Title: Protein content of human HEK293T cells (1 to 479 of 9599)

HEK293T cells derive from human embryonic kidney cells transformed with adenovirus DNA and carry the SV40 large T antigen. They are a workhorse for transfection and protein production. Here they were grown in DMEM with fetal bovine serum and serum-starved for 4 hours, as the unstimulated controls of a 33-cell-line proteome and phosphoproteome atlas.

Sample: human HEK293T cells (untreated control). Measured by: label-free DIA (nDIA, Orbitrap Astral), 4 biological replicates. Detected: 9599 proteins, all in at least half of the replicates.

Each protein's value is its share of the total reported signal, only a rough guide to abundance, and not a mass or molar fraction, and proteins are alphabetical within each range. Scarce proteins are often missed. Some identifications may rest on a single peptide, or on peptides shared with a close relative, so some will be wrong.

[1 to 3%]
gene name	protein name
EEF1A1	Elongation factor 1-alpha 1
H2AC4/H2AC25	Histone H2A type 1-B/E
H2BC21	Histone H2B type 2-E
H4C1	Histone H4

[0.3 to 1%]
symbol	protein name
ACTB	Actin, cytoplasmic 1
ACTG1	Actin, cytoplasmic 2
ENO1	Alpha-enolase
GAPDH	Glyceraldehyde-3-phosphate dehydrogenase
H1-2	Histone H1.2
H1-3	Histone H1.3
H3C1	Histone H3.1
HNRNPA2B1	Heterogeneous nuclear ribonucleoproteins A2/B1
HSP90AB1	Heat shock protein HSP 90-beta
HSPA1A/HSPA1B	Heat shock 70 kDa protein 1A
HSPA8	Heat shock cognate 71 kDa protein
LDHB	L-lactate dehydrogenase B chain
PKM	Pyruvate kinase PKM
PPIA	Peptidyl-prolyl cis-trans isomerase A
PRDX1	Peroxiredoxin-1
RPS27A	Ubiquitin-ribosomal protein eS31 fusion protein
TRAP1	Heat shock protein 75 kDa, mitochondrial
TUBA1B	Tubulin alpha-1B chain
TUBB	Tubulin beta chain
TUBB4B	Tubulin beta-4B chain

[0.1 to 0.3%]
symbol	protein
AHCY	Adenosylhomocysteinase
ALDOA	Fructose-bisphosphate aldolase A
ANXA2	Annexin A2
ANXA5	Annexin A5
ATP5F1A	ATP synthase F(1) complex subunit alpha, mitochondrial
ATP5F1B	ATP synthase F(1) complex subunit beta, mitochondrial
CCT2	T-complex protein 1 subunit beta
CCT4	T-complex protein 1 subunit delta
CCT6A	T-complex protein 1 subunit zeta
CCT8	T-complex protein 1 subunit theta
CFL1	Cofilin-1
CKB	Creatine kinase B-type
EEF1D	Elongation factor 1-delta
EEF1G	Elongation factor 1-gamma
EEF2	Elongation factor 2
EIF4A1	Eukaryotic initiation factor 4A-I
EIF4A2	Eukaryotic initiation factor 4A-II
EIF5A	Eukaryotic translation initiation factor 5A-1
GLO1	Lactoylglutathione lyase
H1-4	Histone H1.4
H2AZ1/H2AZ2	Histone H2A.Z
HNRNPA1	Heterogeneous nuclear ribonucleoprotein A1
HNRNPC	Heterogeneous nuclear ribonucleoproteins C1/C2
HNRNPD	Heterogeneous nuclear ribonucleoprotein D0
HNRNPDL	Heterogeneous nuclear ribonucleoprotein D-like
HNRNPH1	Heterogeneous nuclear ribonucleoprotein H
HNRNPK	Heterogeneous nuclear ribonucleoprotein K
HNRNPM	Heterogeneous nuclear ribonucleoprotein M
HNRNPU	Heterogeneous nuclear ribonucleoprotein U
HSP90AA1	Heat shock protein HSP 90-alpha
HSPA5	Endoplasmic reticulum chaperone BiP
HSPA9	Stress-70 protein, mitochondrial
HSPD1	60 kDa heat shock protein, mitochondrial
HSPE1	10 kDa heat shock protein, mitochondrial
ILF2	Interleukin enhancer-binding factor 2
LDHA	L-lactate dehydrogenase A chain
MDH2	Malate dehydrogenase, mitochondrial
MGST1	Microsomal glutathione S-transferase 1
MIF	Macrophage migration inhibitory factor
NAP1L1	Nucleosome assembly protein 1-like 1
NCL	Nucleolin
NME1	Nucleoside diphosphate kinase A
NME2	Nucleoside diphosphate kinase B
NPM1	Nucleophosmin
PA2G4	Proliferation-associated protein 2G4
PABPC1	Polyadenylate-binding protein 1
PAICS	Bifunctional phosphoribosylaminoimidazole carboxylase/phosphoribosylaminoimidazole succinocarboxamide synthetase
PCBP1	Poly(rC)-binding protein 1
PDIA3	Protein disulfide-isomerase A3
PFN1	Profilin-1
PGK1	Phosphoglycerate kinase 1
PHGDH	D-3-phosphoglycerate dehydrogenase
POTEKP	Putative beta-actin-like protein 3
PPA1	Inorganic pyrophosphatase
PPIB	Peptidyl-prolyl cis-trans isomerase B
PRDX6	Peroxiredoxin-6
PSAT1	Phosphoserine aminotransferase
RAN	GTP-binding nuclear protein Ran
RDX	Radixin
RPL10A	Large ribosomal subunit protein uL1
RPL11	Large ribosomal subunit protein uL5
RPL12	Large ribosomal subunit protein uL11
RPL13	Large ribosomal subunit protein eL13
RPL15	Large ribosomal subunit protein eL15
RPL17	Large ribosomal subunit protein uL22
RPL18	Large ribosomal subunit protein eL18
RPL23A	Large ribosomal subunit protein uL23
RPL24	Large ribosomal subunit protein eL24
RPL26	Large ribosomal subunit protein uL24
RPL27	Large ribosomal subunit protein eL27
RPL27A	Large ribosomal subunit protein uL15
RPL31	Large ribosomal subunit protein eL31
RPL35	Large ribosomal subunit protein uL29
RPL35A	Large ribosomal subunit protein eL33
RPL4	Large ribosomal subunit protein uL4
RPL6	Large ribosomal subunit protein eL6
RPL7	Large ribosomal subunit protein uL30
RPL7A	Large ribosomal subunit protein eL8
RPL8	Large ribosomal subunit protein uL2
RPLP0	Large ribosomal subunit protein uL10
RPLP2	Large ribosomal subunit protein P2
RPS10	Small ribosomal subunit protein eS10
RPS11	Small ribosomal subunit protein uS17
RPS13	Small ribosomal subunit protein uS15
RPS14	Small ribosomal subunit protein uS11
RPS16	Small ribosomal subunit protein uS9
RPS19	Small ribosomal subunit protein eS19
RPS2	Small ribosomal subunit protein uS5
RPS20	Small ribosomal subunit protein uS10
RPS21	Small ribosomal subunit protein eS21
RPS25	Small ribosomal subunit protein eS25
RPS3	Small ribosomal subunit protein uS3
RPS4X	Small ribosomal subunit protein eS4, X isoform
RPS7	Small ribosomal subunit protein eS7
RPS8	Small ribosomal subunit protein eS8
RPS9	Small ribosomal subunit protein uS4
RPSA	Small ribosomal subunit protein uS2
S100A11	Protein S100-A11
SLC25A5	ADP/ATP translocase 2
SNRPD3	Small nuclear ribonucleoprotein Sm D3
SRSF3	Serine/arginine-rich splicing factor 3
STMN1	Stathmin
STMN2	Stathmin-2
SYNCRIP	Heterogeneous nuclear ribonucleoprotein Q
TAF15	TATA-binding protein-associated factor 2N
TALDO1	Transaldolase
TCP1	T-complex protein 1 subunit alpha
TMSB4X	Thymosin beta-4
TPI1	Triosephosphate isomerase
TPM3	Tropomyosin alpha-3 chain
TUBB2A	Tubulin beta-2A chain
TXN	Thioredoxin
UCHL1	Ubiquitin carboxyl-terminal hydrolase isozyme L1
VDAC2	Non-selective voltage-gated ion channel VDAC2
VIM	Vimentin
YWHAB	14-3-3 protein beta/alpha
YWHAE	14-3-3 protein epsilon
YWHAZ	14-3-3 protein zeta/delta

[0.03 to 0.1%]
gene	description
ACAT2	Acetyl-CoA acetyltransferase, cytosolic
ACLY	ATP-citrate synthase
ACTN1	Alpha-actinin-1
ADSS2	Adenylosuccinate synthetase isozyme 2
AHSA1	Activator of 90 kDa heat shock protein ATPase homolog 1
ALDOC	Fructose-bisphosphate aldolase C
ALYREF	THO complex subunit 4
ANP32A	Acidic leucine-rich nuclear phosphoprotein 32 family member A
ANP32B	Acidic leucine-rich nuclear phosphoprotein 32 family member B
ANP32E	Acidic leucine-rich nuclear phosphoprotein 32 family member E
ANXA2P2	Putative annexin A2-like protein
ANXA6	Annexin A6
APEX1	DNA repair nuclease/redox regulator APEX1
APRT	Adenine phosphoribosyltransferase
ARF3	ADP-ribosylation factor 3
ARF4	ADP-ribosylation factor 4
ARPC4	Actin-related protein 2/3 complex subunit 4
ASNS	Asparagine synthetase [glutamine-hydrolyzing]
ATIC	Bifunctional purine biosynthesis protein ATIC
ATP1A1	Sodium/potassium-transporting ATPase subunit alpha-1
ATP1B3	Sodium/potassium-transporting ATPase subunit beta-3
ATP5F1C	ATP synthase F(1) complex subunit gamma, mitochondrial
ATP5MK	ATP synthase F(0) complex subunit k, mitochondrial
ATP5PB	ATP synthase peripheral stalk subunit b, mitochondrial
ATP5PO	ATP synthase peripheral stalk subunit OSCP, mitochondrial
ATP6V1G1	V-type proton ATPase subunit G 1
BANF1	Barrier-to-autointegration factor
BSG	Basigin
C1QBP	Complement component 1 Q subcomponent-binding protein, mitochondrial
CACYBP	Calcyclin-binding protein
CALM1/CALM2/CALM3	Calmodulin-1
CALR	Calreticulin
CAND1	Cullin-associated NEDD8-dissociated protein 1
CANX	Calnexin
CAP1	Adenylyl cyclase-associated protein 1
CAPZA1	F-actin-capping protein subunit alpha-1
CBX3	Chromobox protein homolog 3
CCT3	T-complex protein 1 subunit gamma
CCT5	T-complex protein 1 subunit epsilon
CCT6B	T-complex protein 1 subunit zeta-2
CCT7	T-complex protein 1 subunit eta
CLIC1	Chloride intracellular channel protein 1
CLTC	Clathrin heavy chain 1
CMC2	COX assembly mitochondrial protein 2 homolog
COX4I1	Cytochrome c oxidase subunit 4 isoform 1, mitochondrial
COX5A	Cytochrome c oxidase subunit 5A, mitochondrial
COX5B	Cytochrome c oxidase subunit 5B, mitochondrial
CPSF6	Cleavage and polyadenylation specificity factor subunit 6
CS	Citrate synthase, mitochondrial
CSE1L	Exportin-2
CSTB	Cystatin-B
CYC1	Cytochrome c1, heme protein, mitochondrial
CYCS	Cytochrome c
DAD1	Dolichyl-diphosphooligosaccharide--protein glycosyltransferase subunit DAD1
DARS1	Aspartate--tRNA ligase, cytoplasmic
DDB1	DNA damage-binding protein 1
DDOST	Dolichyl-diphosphooligosaccharide--protein glycosyltransferase 48 kDa subunit
DDT	D-dopachrome decarboxylase
DDX17	Probable ATP-dependent RNA helicase DDX17
DDX21	Nucleolar RNA helicase 2
DDX39A	ATP-dependent RNA helicase DDX39A
DDX39B	Spliceosome RNA helicase DDX39B
DDX3X	ATP-dependent RNA helicase DDX3X
DDX3Y	ATP-dependent RNA helicase DDX3Y
DDX5	Probable ATP-dependent RNA helicase DDX5
DHX9	ATP-dependent RNA helicase A
DNAH5	Dynein axonemal heavy chain 5
EEF1B2	Elongation factor 1-beta
EEF1E1	Eukaryotic translation elongation factor 1 epsilon-1
EFTUD2	116 kDa U5 small nuclear ribonucleoprotein component
EIF3A	Eukaryotic translation initiation factor 3 subunit A
EIF3B	Eukaryotic translation initiation factor 3 subunit B
EIF3C	Eukaryotic translation initiation factor 3 subunit C
EIF3G	Eukaryotic translation initiation factor 3 subunit G
EIF4A3	Eukaryotic initiation factor 4A-III
EIF4B	Eukaryotic translation initiation factor 4B
EIF4G1	Eukaryotic translation initiation factor 4 gamma 1
EIF6	Eukaryotic translation initiation factor 6
ELAVL1	ELAV-like protein 1
ERH	Enhancer of rudimentary homolog
ERP29	Endoplasmic reticulum resident protein 29
ESD	S-formylglutathione hydrolase
ETF1	Eukaryotic peptide chain release factor subunit 1
EWSR1	RNA-binding protein EWS
FASN	Fatty acid synthase
FBL	rRNA 2'-O-methyltransferase fibrillarin
FDPS	Farnesyl pyrophosphate synthase
FEN1	Flap endonuclease 1
FKBP4	Peptidyl-prolyl cis-trans isomerase FKBP4
FLNB	Filamin-B
FUBP1	Far upstream element-binding protein 1
FUS	RNA-binding protein FUS
G3BP1	Ras GTPase-activating protein-binding protein 1
G3BP2	Ras GTPase-activating protein-binding protein 2
GANAB	Neutral alpha-glucosidase AB
GART	Trifunctional purine biosynthetic protein adenosine-3
GDI2	Rab GDP dissociation inhibitor beta
GLRX3	Glutaredoxin-3
GMPS	GMP synthase [glutamine-hydrolyzing]
GNAI1	Guanine nucleotide-binding protein G(i) subunit alpha-1
GOT2	Aspartate aminotransferase, mitochondrial
GPI	Glucose-6-phosphate isomerase
GSPT2	Eukaryotic peptide chain release factor GTP-binding subunit ERF3B
GSTO1	Glutathione S-transferase omega-1
GSTP1	Glutathione S-transferase P
H3-7	Histone H3-7
HADHB	Trifunctional enzyme subunit beta, mitochondrial
HARS1	Histidine--tRNA ligase, cytoplasmic
HDAC1	Histone deacetylase 1
HDGF	Hepatoma-derived growth factor
HLA-A	HLA class I histocompatibility antigen, A alpha chain
HMGB1	High mobility group protein B1
HMGB3	High mobility group protein B3
HMGN1	Non-histone chromosomal protein HMG-14
HNRNPA0	Heterogeneous nuclear ribonucleoprotein A0
HNRNPA3	Heterogeneous nuclear ribonucleoprotein A3
HNRNPAB	Heterogeneous nuclear ribonucleoprotein A/B
HNRNPF	Heterogeneous nuclear ribonucleoprotein F
HNRNPH3	Heterogeneous nuclear ribonucleoprotein H3
HNRNPL	Heterogeneous nuclear ribonucleoprotein L
HNRNPR	Heterogeneous nuclear ribonucleoprotein R
HPRT1	Hypoxanthine-guanine phosphoribosyltransferase
HSD17B10	3-hydroxyacyl-CoA dehydrogenase type-2
HSP90AB2P	Putative heat shock protein HSP 90-beta 2
HSP90B1	Endoplasmin
HSPA4	Heat shock 70 kDa protein 4
HSPH1	Heat shock protein 105 kDa
IARS1	Isoleucine--tRNA ligase, cytoplasmic
ILF3	Interleukin enhancer-binding factor 3
IMPDH2	Inosine-5'-monophosphate dehydrogenase 2
IPO5	Importin-5
IPO7	Importin-7
KHDRBS1	KH domain-containing, RNA-binding, signal transduction-associated protein 1
KHSRP	Far upstream element-binding protein 2
KPNB1	Importin subunit beta-1
KRT19	Keratin, type I cytoskeletal 19
KRT7	Keratin, type II cytoskeletal 7
LCP1	Plastin-2
LMNB1	Lamin-B1
LMNB2	Lamin-B2
LRPPRC	Leucine-rich PPR motif-containing protein, mitochondrial
LRRC59	Leucine-rich repeat-containing protein 59
LTA4H	Leukotriene A-4 hydrolase
MACROH2A1	Core histone macro-H2A.1
MAGOHB	Protein mago nashi homolog 2
MAP4	Microtubule-associated protein 4
MARCKS	Myristoylated alanine-rich C-kinase substrate
MAT2A	S-adenosylmethionine synthase isoform type-2
MATR3	Matrin-3
MCM2	DNA replication licensing factor MCM2
MCM3	DNA replication licensing factor MCM3
MCM4	DNA replication licensing factor MCM4
MCM6	DNA replication licensing factor MCM6
MCM7	DNA replication licensing factor MCM7
MDH1	Malate dehydrogenase, cytoplasmic
MRPL12	Large ribosomal subunit protein bL12m
MT-CO2	Cytochrome c oxidase subunit 2
MTHFD1	C-1-tetrahydrofolate synthase, cytoplasmic
MYH10	Myosin-10
MYH9	Myosin-9
MYL6	Myosin light polypeptide 6
MYL6B	Myosin light chain 6B
MYL9	Myosin regulatory light polypeptide 9
NACA	Nascent polypeptide-associated complex subunit alpha, muscle-specific form
NAP1L4	Nucleosome assembly protein 1-like 4
NASP	Nuclear autoantigenic sperm protein
NDUFB1	NADH dehydrogenase [ubiquinone] 1 beta subcomplex subunit 1
NLRP10	NACHT, LRR and PYD domains-containing protein 10
NONO	Non-POU domain-containing octamer-binding protein
NPEPPS	Puromycin-sensitive aminopeptidase
NPM3	Nucleoplasmin-3
NUDT5	ADP-sugar pyrophosphatase
NUTF2	Nuclear transport factor 2
OAT	Ornithine aminotransferase, mitochondrial
OLA1	Obg-like ATPase 1
OTUB1	Ubiquitin thioesterase OTUB1
P4HB	Protein disulfide-isomerase
PABPC4	Polyadenylate-binding protein 4
PABPN1	Polyadenylate-binding protein 2
PAFAH1B2	Platelet-activating factor acetylhydrolase IB subunit alpha2
PARK7	Parkinson disease protein 7
PARP1	Poly [ADP-ribose] polymerase 1
PCBP2	Poly(rC)-binding protein 2
PCMT1	Protein-L-isoaspartate(D-aspartate) O-methyltransferase
PCNA	Proliferating cell nuclear antigen
PDHA1	Pyruvate dehydrogenase E1 component subunit alpha, somatic form, mitochondrial
PDIA4	Protein disulfide-isomerase A4
PDIA6	Protein disulfide-isomerase A6
PEBP1	Phosphatidylethanolamine-binding protein 1
PFDN2	Prefoldin subunit 2
PGAM1	Phosphoglycerate mutase 1
PGD	6-phosphogluconate dehydrogenase, decarboxylating
PHB1	Prohibitin 1
PHB2	Prohibitin-2
PLS3	Plastin-3
PPIAL4H	Peptidyl-prolyl cis-trans isomerase A-like 4H
PPP1CA	Serine/threonine-protein phosphatase PP1-alpha catalytic subunit
PPP2R1A	Serine/threonine-protein phosphatase 2A 65 kDa regulatory subunit A alpha isoform
PRDX2	Peroxiredoxin-2
PRDX3	Thioredoxin-dependent peroxide reductase, mitochondrial
PRDX4	Peroxiredoxin-4
PRDX5	Peroxiredoxin-5, mitochondrial
PRKCSH	Glucosidase 2 subunit beta
PRKDC	DNA-dependent protein kinase catalytic subunit
PRMT1	Protein arginine N-methyltransferase 1
PRPF19	Pre-mRNA-processing factor 19
PSMA1	Proteasome subunit alpha type-1
PSMA2	Proteasome subunit alpha type-2
PSMA3	Proteasome subunit alpha type-3
PSMA5	Proteasome subunit alpha type-5
PSMA6	Proteasome subunit alpha type-6
PSMA8	Proteasome subunit alpha-type 8
PSMB1	Proteasome subunit beta type-1
PSMB2	Proteasome subunit beta type-2
PSMC1	26S proteasome regulatory subunit 4
PSMC2	26S proteasome regulatory subunit 7
PSMC3	26S proteasome regulatory subunit 6A
PSMC5	26S proteasome regulatory subunit 8
PSME3	Proteasome activator complex subunit 3
PTBP1	Polypyrimidine tract-binding protein 1
PTGES3	Prostaglandin E synthase 3
PTMA	Prothymosin alpha
PYGM	Glycogen phosphorylase, muscle form
RAB11B	Ras-related protein Rab-11B
RAB1B	Ras-related protein Rab-1B
RAB5A	Ras-related protein Rab-5A
RAB7A	Ras-related protein Rab-7a
RACK1	Small ribosomal subunit protein RACK1
RAD23B	UV excision repair protein RAD23 homolog B
RALY	RNA-binding protein Raly
RAP1B	Ras-related protein Rap-1b
RBBP7	Histone-binding protein RBBP7
RBM3	RNA-binding protein 3
RBMX	RNA-binding motif protein, X chromosome
RHOA	Transforming protein RhoA
RNH1	Ribonuclease inhibitor
RPL10	Large ribosomal subunit protein uL16
RPL13A	Large ribosomal subunit protein uL13
RPL14	Large ribosomal subunit protein eL14
RPL19	Large ribosomal subunit protein eL19
RPL21	Large ribosomal subunit protein eL21
RPL23	Large ribosomal subunit protein uL14
RPL28	Large ribosomal subunit protein eL28
RPL29	Large ribosomal subunit protein eL29
RPL3	Large ribosomal subunit protein uL3
RPL30	Large ribosomal subunit protein eL30
RPL32	Large ribosomal subunit protein eL32
RPL36	Large ribosomal subunit protein eL36
RPL38	Large ribosomal subunit protein eL38
RPL39/RPL39P5	Large ribosomal subunit protein eL39
RPL5	Large ribosomal subunit protein uL18
RPL9	Large ribosomal subunit protein uL6
RPLP1	Large ribosomal subunit protein P1
RPN1	Dolichyl-diphosphooligosaccharide--protein glycosyltransferase subunit 1
RPN2	Dolichyl-diphosphooligosaccharide--protein glycosyltransferase subunit 2
RPS10P5	Putative ribosomal protein eS10-like
RPS12	Small ribosomal subunit protein eS12
RPS15	Small ribosomal subunit protein uS19
RPS15A	Small ribosomal subunit protein uS8
RPS17	Small ribosomal subunit protein eS17
RPS18	Small ribosomal subunit protein uS13
RPS23	Small ribosomal subunit protein uS12
RPS24	Small ribosomal subunit protein eS24
RPS27	Small ribosomal subunit protein eS27
RPS27L	Ribosomal protein eS27-like
RPS28	Small ribosomal subunit protein eS28
RPS3A	Small ribosomal subunit protein eS1
RPS5	Small ribosomal subunit protein uS7
RPS6	Small ribosomal subunit protein eS6
RTCB	RNA-splicing ligase RtcB homolog
RTN4	Reticulon-4
RUVBL1	RuvB-like 1
RUVBL2	RuvB-like 2
S100A10	Protein S100-A10
SAR1B	Small COPII coat GTPase SAR1B
SARNP	SAP domain-containing ribonucleoprotein
SEPTIN11	Septin-11
SERBP1	SERPINE1 mRNA-binding protein 1
SETSIP	Protein SETSIP
SF3B2	Splicing factor 3B subunit 2
SF3B3	Splicing factor 3B subunit 3
SFPQ	Splicing factor, proline- and glutamine-rich
SHMT2	Serine hydroxymethyltransferase, mitochondrial
SLC25A6	ADP/ATP translocase 3
SND1	Staphylococcal nuclease domain-containing protein 1
SNRPA	U1 small nuclear ribonucleoprotein A
SNRPA1	U2 small nuclear ribonucleoprotein A'
SNRPD1	Small nuclear ribonucleoprotein Sm D1
SOD1	Superoxide dismutase [Cu-Zn]
SPCS1	Signal peptidase complex subunit 1
SRI	Sorcin
SRM	Spermidine synthase
SRSF1	Serine/arginine-rich splicing factor 1
SRSF2	Serine/arginine-rich splicing factor 2
SRSF4	Serine/arginine-rich splicing factor 4
SRSF7	Serine/arginine-rich splicing factor 7
SRSF9	Serine/arginine-rich splicing factor 9
SSB	Lupus La protein
ST13	Hsc70-interacting protein
STIP1	Stress-induced-phosphoprotein 1
SUB1	Activated RNA polymerase II transcriptional coactivator p15
SUGT1	Protein SGT1 homolog
SUMO1	Small ubiquitin-related modifier 1
SUMO2	Small ubiquitin-related modifier 2
TAGLN2	Transgelin-2
TAGLN3	Transgelin-3
TBCA	Tubulin-specific chaperone A
TKT	Transketolase
TMPO	Lamina-associated polypeptide 2, isoform alpha
TMSB10	Thymosin beta-10
TPM4	Tropomyosin alpha-4 chain
TRIM28	Transcription intermediary factor 1-beta
TUBB2B	Tubulin beta-2B chain
TUBB6	Tubulin beta-6 chain
TUFM	Elongation factor Tu, mitochondrial
TXNDC5	Thioredoxin domain-containing protein 5
U2AF1	Splicing factor U2AF 35 kDa subunit
U2AF2	Splicing factor U2AF 65 kDa subunit
U2SURP	U2 snRNP-associated SURP motif-containing protein
UBA1	Ubiquitin-like modifier-activating enzyme 1
UBE2D2	Ubiquitin-conjugating enzyme E2 D2
UBE2L3	Ubiquitin-conjugating enzyme E2 L3
UBE2NL	Putative ubiquitin-conjugating enzyme E2 N-like
UBE2V1	Ubiquitin-conjugating enzyme E2 variant 1
UQCRC2	Cytochrome b-c1 complex subunit 2, mitochondrial
USP14	Ubiquitin carboxyl-terminal hydrolase 14
VAT1	Synaptic vesicle membrane protein VAT-1 homolog
VCL	Vinculin
VCP	Transitional endoplasmic reticulum ATPase
VDAC1	Non-selective voltage-gated ion channel VDAC1
VDAC3	Non-selective voltage-gated ion channel VDAC3
VPS26A	Vacuolar protein sorting-associated protein 26A
XRCC5	X-ray repair cross-complementing protein 5
XRCC6	X-ray repair cross-complementing protein 6
YARS1	Tyrosine--tRNA ligase, cytoplasmic
YBX1	Y-box-binding protein 1
YWHAQ	14-3-3 protein theta

Histones, ribosomal proteins, chaperones and glycolytic enzymes dominate the top. Stathmin-2 and creatine kinase B are also prominent, which fits the known neuronal-like character of HEK293 cells.